## Lipid profile of human soft tissue sarcoma cell lines

This page summarizes soft tissue sarcoma cell lines from a large catalogue of cancer cell lines, grown without treatment in serum-containing media. Lipids extracted with cold isopropanol were measured by a targeted reversed-phase LC-MS method in positive ion mode that detects phosphatidylcholines, sphingomyelins, lysophospholipids, di- and triacylglycerols and cholesteryl esters.

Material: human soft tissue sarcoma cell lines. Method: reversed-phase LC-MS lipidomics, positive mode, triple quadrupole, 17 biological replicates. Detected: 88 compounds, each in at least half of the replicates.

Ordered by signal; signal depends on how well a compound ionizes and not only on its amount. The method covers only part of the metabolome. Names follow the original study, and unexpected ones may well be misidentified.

rank	name	found_in
1	PC 34:1	17/17
2	PC 32:1	17/17
3	PC 34:2	17/17
4	PC 36:2	17/17
5	SM 34:1;O2	17/17
6	SM 40:1;O2	17/17
7	PC 36:1	17/17
8	PC 32:0	17/17
9	PC 36:4	17/17
10	SM with a 22:1 acyl chain	17/17
11	SM with a 24:1 acyl chain	17/17
12	PC 36:3	17/17
13	SM 34:2;O2	17/17
14	PC 38:5	17/17
15	PC 38:4	17/17
16	PC 32:2	16/17
17	TG 52:2	17/17
18	CE 18:1	17/17
19	PC 38:6	17/17
20	LPC 16:0	17/17
21	PC 38:2	17/17
22	TG 50:1	17/17
23	LPC 18:0	17/17
24	SM with a 14:0 acyl chain	17/17
25	LPC 20:3	17/17
26	TG 52:3	17/17
27	TG 54:3	17/17
28	TG 50:2	17/17
29	CE 20:4	17/17
30	TG 52:1	15/17
31	CE 22:6	16/17
32	TG 54:2	17/17
33	CE 18:2	17/17
34	SM with a 24:0 acyl chain	15/17
35	LPC 20:4	17/17
36	TG 54:4	17/17
37	PC 34:3	16/17
38	LPC 18:1	17/17
39	TG 48:1	17/17
40	CE 16:1	17/17
41	SM with a 18:0 acyl chain	16/17
42	PC 34:4	15/17
43	SM with a 18:1 acyl chain	17/17
44	TG 48:2	17/17
45	TG 56:8	17/17
46	TG 50:3	17/17
47	TG 56:6	15/17
48	TG 56:3	16/17
49	TG 52:4	15/17
50	TG 54:6	16/17
51	PC 40:6	16/17
52	TG 54:5	16/17
53	TG 56:5	13/17
54	TG 56:4	13/17
55	CE 20:5	17/17
56	TG 48:0	16/17
57	CE 20:3	17/17
58	DG 34:1	17/17
59	CE 16:0	17/17
60	LPE 18:0	17/17
61	LPE 22:6	17/17
62	TG 58:7	16/17
63	TG 46:1	13/17
64	DG 36:1	17/17
65	TG 54:7	16/17
66	TG 52:5	16/17
67	TG 56:7	12/17
68	TG 58:6	17/17
69	TG 46:0	11/17
70	DG 34:2	17/17
71	TG 54:1	10/17
72	TG 56:2	12/17
73	CE 18:0	17/17
74	LPE 18:1	17/17
75	TG 46:2	12/17
76	TG 50:0	11/17
77	LPC 22:6	15/17
78	SM with a 18:2 acyl chain	13/17
79	TG 58:8	14/17
80	CE 18:3	17/17
81	LPC 16:1	17/17
82	DG 36:2	13/17
83	LPE 20:4	17/17
84	LPE 16:0	17/17
85	CE 14:0	16/17
86	TG 48:3	15/17
87	LPC 18:2	16/17
88	LPC 14:0	12/17

Four phosphatidylcholines, PC 34:1, PC 32:1, PC 34:2 and PC 36:2, give the highest signals. Differences in ionization between lipid classes mean the ranking compares detector response, not molar amounts.